# Rattus norvegicus Carm1 (Histone-arginine methyltransferase CARM1)

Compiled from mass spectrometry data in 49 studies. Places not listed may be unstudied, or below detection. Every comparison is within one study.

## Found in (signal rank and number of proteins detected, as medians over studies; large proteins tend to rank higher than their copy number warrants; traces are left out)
heart primordium  #530 of 7200 (1 study)
primitive heart tube  #720 of 7100 (1 study)
PC12 cells  #1100 of 2900 (2 studies, 960 to 1200)
lateral septum  #1300 of 3800 (1 study)
cortical neurons  #1300 of 3300 (2 studies, 920 to 1700)
frontal cortex  #1900 of 5800 (2 studies, 1500 to 2200)
thymus  #1600 of 3800 (1 study)
INS-1E cells  #2700 of 10000 (1 study)
cultured neuronal cells  #2100 of 6300 (1 study)
ovary  #1300 of 2400 (1 study)
brain  #1700 of 3900 (3 studies, 1600 to 4200)
heart left ventricle  #1700 of 3300 (2 studies, 1600 to 1700)
astrocytes  #1800 of 3700 (1 study)
RCS cells  #1700 of 3400 (1 study)
INS-1 832/13 cells  #1700 of 3200 (1 study)
heart ventricle  #1400 of 2100 (1 study)
cerebral cortex  #2000 of 3900 (1 study)
NR8383 cells  #2400 of 6000 (1 study)
hippocampus  #2400 of 5600 (5 studies, 2000 to 3000)
nucleus accumbens  #2700 of 5900 (2 studies, 2600 to 2700)
heart  #2600 of 5300 (4 studies, 2500 to 3600)
skeletal muscle  #2200 of 3400 (1 study)
lung  #3300 of 7600 (2 studies, 3000 to 3500)
neocortex  #2200 of 3300 (1 study)
right atrium  #2900 of 5700 (1 study)
neurointermediate lobe of pituitary  #3400 of 7800 (1 study)
left atrium  #2900 of 5600 (1 study)
liver  #2500 of 3900 (4 studies, 620 to 4400)
bone marrow mesenchymal stromal cells  #3400 of 7300 (1 study)
cerebellar white matter  #2800 of 4900 (1 study)
cardiomyocytes  #3100 of 5500 (1 study)
submandibular gland  #2900 of 4700 (1 study)
left ventricle  #3100 of 5400 (1 study)
medial prefrontal cortex  #2900 of 4500 (1 study)
trigeminal ganglion  #3000 of 4800 (1 study)
cerebellum molecular layer  #3100 of 5100 (1 study)
kidney  #3900 of 7600 (2 studies)
right ventricle  #3300 of 5300 (1 study)
spinal cord  #3700 of 6200 (3 studies, 2400 to 4000)

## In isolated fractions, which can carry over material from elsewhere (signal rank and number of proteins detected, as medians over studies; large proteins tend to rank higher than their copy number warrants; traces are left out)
INS-1E cells, cytoplasm  #1400 of 6800 (1 study)
frontal cortex, synaptosomes  #1800 of 6700 (1 study)

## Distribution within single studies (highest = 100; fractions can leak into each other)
fractions of INS-1E cells: cytoplasm 100, whole 41, nucleus 13, membranes 5

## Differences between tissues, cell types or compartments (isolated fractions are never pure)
cytoplasm vs total lysate, in Rattus norvegicus INS-1E cells: 1.9-fold higher (n=3)
membrane fraction vs total lysate, in Rattus norvegicus INS-1E cells: 8.5-fold lower (n=3)
nucleus vs total lysate, in Rattus norvegicus INS-1E cells: 3.2-fold lower (n=3)
leg muscle vs kidney, in Rattus norvegicus: 2.7-fold higher (n=4)